Rcan2 – Calcipressin-2 in Mus musculus

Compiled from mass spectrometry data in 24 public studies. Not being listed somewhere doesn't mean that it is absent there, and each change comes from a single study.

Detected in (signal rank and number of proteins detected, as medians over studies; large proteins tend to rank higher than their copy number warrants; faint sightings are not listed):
* primary neurons | no. 3500 of 9200 (1 study)
* striatum | no. 3600 of 6500 (3 studies, 2500 to 4700)
* spinal cord | no. 3300 of 5400 (2 studies, 2000 to 4500)
* midbrain | no. 3200 of 5100 (1 study)
* cerebral cortex | no. 3800 of 7000 (2 studies, 3400 to 4100)
* hippocampus | no. 4000 of 6800 (3 studies, 3600 to 4700)
* cerebellum | no. 4100 of 6800 (2 studies, 3300 to 4800)
* hypothalamus | no. 4200 of 6700 (2 studies)
* brain | no. 4600 of 7100 (8 studies, middle half 4000 to 5000)
* thalamus | no. 5300 of 8800 (1 study)

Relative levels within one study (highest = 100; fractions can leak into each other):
* dorsal spinal cord 100, sciatic nerve 23, dorsal root ganglion 18
* tectum 100, striatum 97, frontal cortex 68, septum 64, down to hippocampus 44

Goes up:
* oxaliplatin (50 uM, 48 h) vs vehicle — cultured dorsal root ganglion explants of adult wild-type mice — 1.8× (n=4)
* GLP-1RA vs vehicle — hypothalamus of male diet-induced obese C57BL/6J mice — 1.7× (n=5)
* GLP-1RA/tesaglitazar conjugate vs vehicle — hypothalamus of male diet-induced obese C57BL/6J mice — 1.5× (n=5)

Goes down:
* lysolecithin lesion at 14 dpi vs no injection — corpus callosum of mice — 2× (n=5)

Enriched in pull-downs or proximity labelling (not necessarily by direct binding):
* PSD95 intrabody-TurboID vs control TurboID, wild-type mice, 6 months — biotinylated proteins captured from hippocampal CA1 pyramidal neurons of mice — 3× (n=4)
* BIN1 isoform 1-TurboID vs cytosolic TurboID proximity labeling — streptavidin pull-downs of TurboID-biotinylated proteins from hippocampus-cortex of adult C57BL/6J mice expressing TurboID in neurons after 5 days of biotin in drinking water — 2× (n=9)

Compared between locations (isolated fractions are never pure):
* dorsal spinal cord vs dorsal root ganglia — Mus musculus — 5.6× higher (n=6)